## FIBP, Acidic fibroblast growth factor intracellular-binding protein in Homo sapiens (entries 1 to 235 of 470)

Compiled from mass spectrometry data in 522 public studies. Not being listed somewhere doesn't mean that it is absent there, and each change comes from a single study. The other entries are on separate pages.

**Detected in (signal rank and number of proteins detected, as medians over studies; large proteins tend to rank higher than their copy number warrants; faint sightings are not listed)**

- iPSC-derived dopaminergic neurons  #1600 of 8800 (1 study)
- blood  #1200 of 3400 (1 study)
- intestinal organoid monolayers (Homo sapiens with microbial community)  #1600 of 6300 (1 study)
- tumor pericytes  #1600 of 5600 (1 study)
- MelJuSo cells  #1700 of 6700 (1 study)
- perirhinal cortex  #1500 of 4900 (1 study)
- Ishikawa cells  #1700 of 6800 (1 study)
- temporal cortex  #1500 of 4800 (2 studies, 1000 to 2000)
- H4 cells  #1600 of 5100 (1 study)
- Purkinje cells  #1300 of 3400 (1 study)
- SW620 cells  #1900 of 6800 (3 studies, 1400 to 2300)
- COR-L24 cells  #2100 of 8500 (1 study)
- kidney  #1900 of 6400 (1 study)
- Ewing sarcoma cells  #2000 of 7300 (1 study)
- iPSC-derived neural cells  #2200 of 8300 (1 study)
- renal proximal tubular epithelial cells (Homo sapiens with BK polyomavirus)  #2100 of 7500 (1 study)
- lung tumor  #2000 of 6800 (2 studies, 430 to 3600)
- fibroblasts (Homo sapiens with Human betaherpesvirus 5)  #2000 of 6900 (1 study)
- TT cells  #2200 of 8100 (1 study)
- high-grade glioma  #1700 of 4600 (1 study)
- Huh7 xenograft tumor (Homo sapiens with Mus musculus)  #1700 of 4400 (1 study)
- MDA-MB-231-LM2 cells  #1900 of 5600 (1 study)
- occipital cortex  #1600 of 3800 (1 study)
- renal proximal tubular epithelial cells  #2300 of 7500 (1 study)
- prefrontal cortex  #2400 of 8500 (1 study)
- cerebral cortex  #2000 of 5500 (3 studies, 1900 to 2200)
- Huh7 cells (Homo sapiens with SARS coronavirus)  #2100 of 6500 (1 study)
- HMy2.C1R cells  #2300 of 7700 (1 study)
- iPSC-derived neuronal cells  #2300 of 7600 (1 study)
- substantia nigra  #1900 of 5200 (1 study)
- prostate tumor orthograft (Homo sapiens with Mus musculus)  #1500 of 3000 (1 study)
- telencephalic organoids  #2100 of 5900 (1 study)
- white matter  #2200 of 6900 (1 study)
- parietal cortex  #1700 of 3700 (1 study)
- 1321N1 cells  #2800 of 11000 (1 study)
- VCaP cells  #2200 of 6300 (2 studies, 2000 to 2400)
- bone marrow plasma cells  #2100 of 5900 (1 study)
- middle temporal gyrus  #1600 of 3200 (1 study)
- iPSC-derived microglia  #2300 of 6700 (2 studies, 1900 to 2600)
- SNU-C5 cells (Homo sapiens with Escherichia coli)  #2700 of 9100 (1 study)
- sensorimotor cortex  #1600 of 3200 (1 study)
- lymphoma cell lines  #2700 of 9100 (1 study)
- cortical organoids  #2000 of 4900 (4 studies, 1800 to 3300)
- breast tumor  #2300 of 6700 (1 study)
- SU.86.86 cells  #2500 of 7900 (1 study)
- entorhinal cortex  #2000 of 4800 (1 study)
- KYSE-270 cells  #2600 of 8300 (1 study)
- cerebral organoids  #2400 of 6800 (5 studies, 2100 to 3300)
- SNU-C5 cells  #2600 of 8000 (1 study)
- KM12 cells  #2200 of 5500 (2 studies, 1900 to 2500)
- dermal microvascular endothelial cells  #2400 of 6500 (1 study)
- medulloblastoma tumor  #2700 of 8300 (1 study)
- 1BR3-hTERT cells  #2600 of 7400 (1 study)
- A549 cells (Homo sapiens with Simian adenovirus Y25 with Severe acute respiratory syndrome coronavirus 2)  #2400 of 6400 (1 study)
- frontal cortex  #2000 of 4100 (3 studies, 1600 to 2200)
- WaGa cells (Homo sapiens with Merkel cell polyomavirus)  #2000 of 4200 (1 study)
- H1299 cells  #2700 of 7500 (2 studies, 2500 to 2900)
- NT2-D1 cells  #2100 of 4800 (1 study)
- pancreatic cancer cells  #2400 of 5900 (2 studies, 1200 to 3500)
- TEX cells  #2500 of 6800 (1 study)
- MCF7 and T47D cells  #2700 of 7400 (1 study)
- KM12C cells  #2500 of 6800 (1 study)
- platelets  #1800 of 3500 (3 studies, 1800 to 2200)
- temporal lobe  #1900 of 3800 (1 study)
- 293T cells  #2700 of 7600 (1 study)
- OV81.2 cells  #2600 of 7200 (1 study)
- microglia  #2600 of 7200 (1 study)
- valve interstitial cells  #2700 of 7600 (1 study)
- prostate cancer organoids  #2600 of 7100 (1 study)
- DAOY cells  #2600 of 7000 (1 study)
- SW480 cells  #2800 of 7900 (5 studies, 1700 to 5100)
- 293T cells (Homo sapiens with Severe acute respiratory syndrome coronavirus 2)  #2700 of 7600 (1 study)
- SK-BR-3 cells  #2400 of 5600 (1 study)
- brain  #2200 of 4900 (4 studies, 1600 to 3000)
- cervical squamous cell carcinoma cells  #2600 of 6300 (1 study)
- hippocampus  #2200 of 4800 (1 study)
- CD8+ CAR-T cells  #2600 of 6400 (1 study)
- NCI-H660 cells  #3200 of 9500 (1 study)
- iPSC-derived astrocytes (Homo sapiens with JC polyomavirus)  #2800 of 7600 (1 study)
- Huh7 cells (Homo sapiens with Severe acute respiratory syndrome coronavirus 2)  #2800 of 7600 (1 study)
- bone marrow mesenchymal stromal cells  #2500 of 5800 (1 study)
- T2 cells  #2300 of 4700 (1 study)
- IMR-90 cells  #2800 of 7500 (1 study)
- medulloblastoma  #2900 of 7700 (2 studies, 2700 to 3100)
- umbilical vein endothelial cells  #2500 of 5900 (2 studies, 2300 to 2800)
- 2-cell embryo  #2600 of 6100 (1 study)
- ARPE-19 cells  #3000 of 8300 (1 study)
- pluripotent stem cell-derived neurons  #2100 of 4100 (1 study)
- LM2 cells  #2900 of 7400 (1 study)
- A375R cells  #2500 of 5600 (1 study)
- LS180 cells  #3500 of 11000 (1 study)
- pancreatic islets  #2800 of 6900 (1 study)
- AML cells  #2700 of 6200 (2 studies, 2500 to 2900)
- U-937 cells  #2800 of 6400 (3 studies, 2600 to 3900)
- GSC456 glioblastoma stem cells  #2900 of 7000 (1 study)
- skin mast cells  #1900 of 2900 (1 study)
- A673 cells  #2800 of 6300 (1 study)
- HL-60 cells  #2600 of 5600 (2 studies, 2200 to 3000)
- HFFF2 cells  #2900 of 6700 (1 study)
- OE33 cells  #2600 of 5500 (1 study)
- lung  #3500 of 9800 (2 studies, 3100 to 3900)
- U1 cells (Homo sapiens with Human immunodeficiency virus 1)  #2800 of 6400 (1 study)
- 22Rv1 cells  #2700 of 6000 (5 studies, 2500 to 3300)
- Hep3B2.1-7 cells  #2900 of 6600 (1 study)
- cerebellum  #2200 of 3800 (3 studies, 1700 to 2200)
- foreskin fibroblasts  #3000 of 7200 (1 study)
- kidney tubulointerstitium  #2900 of 6800 (1 study)
- MKL-1 cells (Homo sapiens with Merkel cell polyomavirus)  #2200 of 3900 (1 study)
- MDA-MB-468 cells  #2900 of 6700 (3 studies, 2600 to 4600)
- SEM cells  #3200 of 8100 (1 study)
- vertebra bone marrow  #2700 of 5400 (1 study)
- head and neck squamous cell carcinoma tumor  #3500 of 9200 (1 study)
- KM12SM cells  #3000 of 6700 (1 study)
- monocytes  #1900 of 2800 (1 study)
- THP-1 macrophages (Homo sapiens with Vaccinia virus)  #3100 of 7200 (1 study)
- OV231 cells  #3100 of 7200 (1 study)
- iPSC-derived cortical neurons  #2700 of 5500 (2 studies, 1800 to 3600)
- blood platelets  #2200 of 3700 (2 studies, 1600 to 2800)
- Jurkat cells  #3000 of 6700 (12 studies, middle half 2500 to 3500)
- craniopharyngioma  #2700 of 5300 (1 study)
- NALM-6 cells  #3300 of 8100 (1 study)
- intermediate monocytes  #2400 of 4100 (1 study)
- 143B cells  #2500 of 4500 (1 study)
- QBI-293 cells  #3100 of 7000 (1 study)
- EA.hy926 cells  #3300 of 7900 (2 studies, 2900 to 3700)
- N/TERT-1 keratinocytes  #3100 of 6900 (1 study)
- monocytes (Homo sapiens with Zika virus)  #2000 of 2800 (1 study)
- KM12L4a cells  #2800 of 5600 (1 study)
- germinal vesicle oocytes  #2900 of 6000 (1 study)
- OVCAR-3 cells  #3500 of 8700 (2 studies, 2400 to 4500)
- KARPAS-45 cells  #2200 of 3400 (1 study)
- occipital artery  #2400 of 4200 (1 study)
- CD34+ hematopoietic stem/progenitor cells  #3200 of 7000 (1 study)
- MOLT-4 cells  #2800 of 5600 (2 studies, 2400 to 3300)
- HFFF-TERT fibroblasts  #3200 of 6900 (2 studies, 2300 to 4000)
- H441 cells  #3400 of 7700 (2 studies, 3300 to 3400)
- memory T cells  #2800 of 5500 (1 study)
- peripheral blood mononuclear cells  #3000 of 6300 (3 studies, 2300 to 4000)
- SK-MEL-147 cells  #3400 of 8000 (1 study)
- SK-MEL-28 cells  #4000 of 11000 (1 study)
- skin  #2700 of 4800 (1 study)
- LS1034 cells  #3400 of 7900 (1 study)
- glioblastoma cells  #3300 of 7200 (3 studies, 2700 to 4600)
- SNU-423 cells  #3200 of 6600 (1 study)
- neural progenitor cells  #3300 of 7300 (3 studies, 3200 to 3400)
- cancer-associated fibroblasts  #3200 of 6700 (2 studies, 2900 to 3500)
- Huh7 cells (Homo sapiens with MERS coronavirus)  #3200 of 6900 (1 study)
- synovial fibroblasts  #3000 of 6000 (1 study)
- premotor cortex  #2400 of 3700 (1 study)
- iPSC-derived astrocytes  #3100 of 6100 (2 studies, 3100 to 3200)
- HT-1080 cells  #3700 of 8500 (2 studies, 3500 to 3800)
- BLM cells  #3500 of 7700 (1 study)
- AML blasts  #3000 of 5800 (2 studies, 2800 to 3200)
- kidney organoids  #2600 of 4200 (1 study)
- OCI-Ly1 cells  #3500 of 7900 (1 study)
- BE(2)-C cells  #3400 of 7400 (1 study)
- cancer cell lines  #3300 of 6900 (2 studies, 2900 to 3700)
- MAST109 cells  #3800 of 8700 (1 study)
- colorectal cancer organoids  #3200 of 6300 (2 studies, 3000 to 3400)
- CD34+ bone marrow cells  #2600 of 4100 (1 study)
- dentate gyrus  #2800 of 4900 (1 study)
- HFFF-TERT fibroblasts (Homo sapiens with human cytomegalovirus)  #3100 of 5800 (1 study)
- MRC-5 cells  #3100 of 5900 (1 study)
- osteoblasts  #3400 of 7100 (1 study)
- induced neurons  #3500 of 7600 (3 studies, 3400 to 3900)
- HFFF-TERT fibroblasts (Homo sapiens with Vaccinia virus)  #3400 of 6900 (2 studies, 2700 to 4100)
- MRC-5 cells (Homo sapiens with Simian adenovirus Y25 with Severe acute respiratory syndrome coronavirus 2)  #3100 of 5900 (1 study)
- neural stem cells  #3700 of 8400 (2 studies, 3400 to 4100)
- urothelial cells  #3500 of 7500 (1 study)
- osteosarcoma cells  #3400 of 7100 (1 study)
- mobilized peripheral blood CD34+ cells  #3700 of 8300 (1 study)
- RKO cells  #3400 of 7100 (4 studies, 1800 to 4200)
- blastocyst  #3100 of 5800 (1 study)
- SeAx cells  #2400 of 3500 (1 study)
- induced pluripotent stem cells  #3600 of 7800 (13 studies, middle half 3200 to 4000)
- SUM159PT cells  #3100 of 5600 (5 studies, 2400 to 3900)
- colorectal adenoma  #3300 of 6300 (2 studies, 2200 to 4300)
- U-87 MG cells  #3700 of 7900 (2 studies, 3200 to 4100)
- OECM-1 cells  #3400 of 6700 (1 study)
- Merkel cell carcinoma xenograft tumor (Homo sapiens with Mus musculus)  #4300 of 11000 (1 study)
- T47D cells  #3200 of 5900 (3 studies, 2300 to 3600)
- peripheral blood AML blasts  #3100 of 5500 (1 study)
- pelvis bone marrow  #3100 of 5500 (1 study)
- SH-SY5Y cells  #3700 of 8000 (10 studies, middle half 3600 to 4100)
- peripheral blood leukemia cells  #3100 of 5600 (3 studies, 3100 to 3400)
- CCRF-CEM cells  #2500 of 3600 (1 study)
- MM.1S cells  #3300 of 6400 (6 studies, 2200 to 3900)
- fibroblasts  #3600 of 7300 (3 studies, 1500 to 3800)
- skin tumor  #3400 of 6500 (1 study)
- SW1463 cells  #3900 of 8600 (1 study)
- embryoid bodies  #3600 of 7200 (1 study)
- Kasumi-1 cells  #2800 of 4500 (3 studies, 2300 to 3900)
- sperm  #3000 of 5000 (3 studies, 2900 to 3000)
- HCCLM3 cells  #3200 of 5800 (1 study)
- skin fibroblasts  #3200 of 5700 (3 studies, 2200 to 5500)
- urothelial cells (Homo sapiens with BK polyomavirus)  #3700 of 7500 (1 study)
- A549 cells  #3600 of 7300 (17 studies, middle half 3200 to 4100)
- T-ALL cells  #3700 of 7500 (1 study)
- PC-3 cells  #3700 of 7500 (5 studies, 3400 to 4000)
- HaCaT cells (Homo sapiens with Human alphaherpesvirus 1)  #3200 of 5800 (1 study)
- JJN-3 cells  #3900 of 8400 (1 study)
- gastric cancer cell lines  #3700 of 7500 (1 study)
- HEK293T cells  #3600 of 7300 (17 studies, middle half 3100 to 4200)
- cultured cancer cells  #3900 of 8300 (1 study)
- HCT116 cells  #3500 of 6700 (15 studies, middle half 3100 to 4100)
- SK-N-BE(2)-C cells  #2900 of 4700 (1 study)
- exocrine pancreas  #3500 of 6700 (1 study)
- hippocampal graft (Homo sapiens with Mus musculus)  #3700 of 7600 (1 study)
- iPSC-derived midbrain dopaminergic neurons  #3500 of 6800 (2 studies, 2700 to 4400)
- glioma stem cells  #4000 of 8500 (2 studies, 3200 to 4800)
- blood neutrophils  #2900 of 4500 (2 studies, 2700 to 3100)
- trophectoderm-like cells  #4000 of 8600 (1 study)
- T-REx-293 cells  #3600 of 7100 (2 studies, 3300 to 4000)
- bone marrow mesenchymal stem cells  #3600 of 7100 (1 study)
- SaOS-2 cells  #3600 of 7000 (1 study)
- CD4+CCR6+ T cells  #3100 of 5000 (1 study)
- temporal artery  #2800 of 4200 (1 study)
- PL-21 cells  #3300 of 5700 (1 study)
- patient-derived tumoroids  #3600 of 6600 (1 study)
- pancreas  #3500 of 6300 (2 studies, 2900 to 4000)
- DLD-1 cells  #4100 of 8900 (3 studies, 1900 to 4200)
- stem cell-derived cerebral organoids  #3300 of 5600 (1 study)
- PEO1 cells  #3500 of 6300 (1 study)
- U2OS cells  #3800 of 7400 (9 studies, middle half 3200 to 4700)
- D283 Med cells  #4300 of 9600 (1 study)
- iPSC-derived cardiac cells  #3600 of 6800 (1 study)
- HAP1 cells  #3800 of 7200 (7 studies, 2800 to 4700)
- A375 cells  #3500 of 6200 (9 studies, middle half 1900 to 4100)
- ovarian clear cell carcinoma cells  #3500 of 6100 (1 study)
- OKF6/TERT1 cells  #2900 of 4100 (1 study)
- Flp-In T-REx 293 cells  #4100 of 8300 (1 study)
- giant cell tumor of bone cells  #3700 of 7000 (1 study)
- NB4 cells  #3400 of 6000 (1 study)
- mesenchymal stem cells  #3900 of 7500 (1 study)
- skull bone marrow  #2900 of 4300 (1 study)